SPRED2 – Sprouty-related, EVH1 domain-containing protein 2 in Homo sapiens

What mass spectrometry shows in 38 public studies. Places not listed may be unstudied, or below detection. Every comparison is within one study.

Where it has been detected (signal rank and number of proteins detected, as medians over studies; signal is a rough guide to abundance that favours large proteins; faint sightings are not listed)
• melanoma cells  no. 1700 of 7400 (1 study)
• PSN1 cells  no. 2900 of 8900 (1 study)
• H441 cells  no. 4100 of 7600 (1 study)
• iPSC-derived dopaminergic neurons  no. 4600 of 8800 (1 study)
• liver spheroids  no. 3800 of 5900 (1 study)
• cerebral cortex  no. 3900 of 5600 (1 study)
• SK-MEL-28 cells  no. 5900 of 11000 (1 study)
• MD55A3 cells  no. 5000 of 7700 (1 study)
• RKO cells  no. 5100 of 7300 (1 study)
• MCF7 cells  no. 5600 of 8900 (1 study)
• HCT116 cells  no. 5400 of 8300 (1 study)

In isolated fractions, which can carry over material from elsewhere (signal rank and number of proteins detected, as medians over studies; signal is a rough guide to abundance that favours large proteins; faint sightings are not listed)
• NBL-S cells, plasma membrane  no. 1100 of 4800 (1 study)

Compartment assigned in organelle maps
• plasma membrane  U2OS cells, iNeurons

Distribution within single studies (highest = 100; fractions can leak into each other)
• autonomic ganglia cancer cell lines 100, pancreas cancer cell lines 63, prostate cancer cell lines 59, thyroid cancer cells 51, down to pleura cancer cell lines 23
• P12-ICHIKAWA cells 100, COG-LL-317 cells 81, MOLT-3 cells 78, MOLT-14 cells 71, down to COG-LL-319h cells 25

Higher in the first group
• cultured human cells (FamC set); Torin plus ATR inhibitor vs Torin alone: 1.4x (n=4)
• cultured human cells (FamB set); Torin plus ATR inhibitor vs Torin alone: 1.5x (n=4)
• human Huh7 hepatoma cells; 10 mM FAC vs untreated: 2x (n=4)
• human Huh7 hepatoma cells; 10 mM FAC with copper vs untreated: 1.8x (n=4)
• human KOLF2.1J iPSCs differentiated into neurons in culture; day 10 of neuronal differentiation vs undifferentiated iPSCs: 2.2x (n=5)
• human KOLF2.1J iPSCs differentiated into neurons in culture; day 14 of neuronal differentiation vs undifferentiated iPSCs: 2.8x (n=5)
• human KOLF2.1J iPSCs differentiated into neurons in culture; day 21 of neuronal differentiation vs undifferentiated iPSCs: 3x (n=5)
• human KOLF2.1J iPSCs differentiated into neurons in culture; day 28 of neuronal differentiation vs undifferentiated iPSCs: 2.7x (n=5)
• human NB1 neuroblastoma cells; ALKAL2 with lorlatinib vs ALKAL2 alone, 24 h: 1.3x (n=2)
• human PaTu-8902 pancreatic cancer cells; 500 nM brequinar (7 days) vs DMSO: 1.4x (n=3)
• human PaTu-8902 pancreatic cancer cells; 5 uM brequinar (7 days) vs DMSO: 1.5x (n=3)
• human VL-17A cells (HepG2 derivative overexpressing alcohol dehydrogenase and CYP2E1); 100 mM ethanol for 48 h vs untreated: 1.9x (n=5)

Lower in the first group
• human HCT116 colorectal cancer cells; BRG1 knockout after 8 months vs early time point: 1.6x (n=2)
• human HT-1080 fibrosarcoma cells; RSL3 vs vehicle (DMSO): 1.3x (n=3)
• proliferative early-passage human IMR90 lung fibroblasts; DMAG-17 (3 days) vs untreated: quantified only in untreated (n=3)
• H9 human embryonic stem cells differentiating into induced neurons by NGN2 induction; day 4 vs day 0 of neuronal differentiation: 1.4x (n=2)
• human H9 embryonic stem cell-derived induced neurons at day 20 of differentiation; ATG12 knockout vs wild type: 1.3x (n=4)
• human NB1 neuroblastoma cells; ALKAL2 (24 h) vs untreated: 1.7x (n=2)
• human pancreatic ductal adenocarcinoma cells; sotorasib (3 days) vs DMSO: 2.3x (n=3)
• human pancreatic ductal adenocarcinoma cells; sotorasib (5 days) vs DMSO: 2.4x (n=3)

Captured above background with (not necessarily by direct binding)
• PhastID proximity-labeling streptavidin pull-downs from human A549 cells; wild-type KRAS PhastID pull-down vs no-bait control: 41x (n=3)
• PhastID proximity-labeling streptavidin pull-downs from human A549 cells; KRAS G12C PhastID pull-down vs no-bait control: 62x (n=3)
• PhastID proximity-labeling streptavidin pull-downs from human A549 cells; KRAS G12D PhastID pull-down vs no-bait control: 95x (n=3)
• PhastID proximity-labeling streptavidin pull-downs from human A549 cells; KRAS G12V PhastID pull-down vs no-bait control: 53x (n=3)

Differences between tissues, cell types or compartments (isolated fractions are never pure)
• extracellular vesicles from conditioned medium of human Jurkat cells; 100,000 g pellet vs 10,000 g pellet: 2.8x higher (n=3)

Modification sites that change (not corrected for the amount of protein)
• S167 phosphorylation (Q7Z698): human OVCAR5 ovarian cancer cells; cisplatin for 24 h vs untreated, V5-CT45 cells: quantified only in CT45 cisplatin 24h (n=4)
• S168 phosphorylation (Q7Z698): human DLD-1 cells; 10% serum (10 min) vs untreated: 2.9x higher (n=4)
• S168 phosphorylation (Q7Z698): human ML-1 cells; 10% serum (10 min) vs untreated: 1.9x higher (n=4)
• S168 phosphorylation (Q7Z698): human OVCAR5 ovarian cancer cells; cisplatin for 24 h vs untreated, V5-CT45 cells: 1.7x higher (n=4)
• S206 phosphorylation (Q7Z698): human BL-2 Burkitt lymphoma cells; 30 min anti-IgM stimulation vs unstimulated, both with DMSO solvent: 1.5x higher (n=2)
• S206 phosphorylation (Q7Z698): human PANC-1 pancreatic carcinoma cells; vvDD-IL2 vaccinia virus infection vs mock: 1.5x higher (n=4)
• S206 phosphorylation (Q7Z698): human pancreatic islets from an organ donor; GLP-1 (100 nM) vs buffer with 10 mM glucose: 2.2x lower (n=4)
• S206 phosphorylation (Q7Z698): human pancreatic islets from an organ donor; semaglutide (100 nM) vs buffer with 10 mM glucose: 3.5x lower (n=4)
• S206 phosphorylation (Q7Z698): human RPE1 epithelial cells; DYRK1B-SFB overexpression (doxycycline, 36 h) vs DYRK1B control line: 1.4x higher (n=2)
• S206 phosphorylation (Q7Z698): human RPE-1 retinal pigment epithelial cells; DYRK1A(WT)-SFB overexpression vs parental: 1.8x higher (n=4)
• S206 phosphorylation (Q7Z698): human RPE-1 retinal pigment epithelial cells; kinase-dead DYRK1A(K188R)-SFB vs wild-type DYRK1A-SFB overexpression: 1.7x lower (n=4)
• S206 phosphorylation (Q7Z698): human WM239a melanoma cells stably expressing BRAF V600E; trametinib (1 µM, 2 h) vs DMSO: 3.7x lower (n=4)
• S286 phosphorylation (Q7Z698): human BL-2 Burkitt lymphoma cells; 30 min anti-IgM stimulation vs unstimulated, both with DMSO solvent: 1.7x higher (n=2)